PA 16:1_18:0

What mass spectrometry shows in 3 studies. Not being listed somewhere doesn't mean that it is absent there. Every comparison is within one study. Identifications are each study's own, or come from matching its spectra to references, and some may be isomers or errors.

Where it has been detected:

- tongue (Homo sapiens) [1 study]
- brain (Mesocricetus auratus) [1 study]
- spleen (Myotis lucifugus) [1 study]
- spleen (Myotis lucifugus with Pseudogymnoascus destructans) [1 study]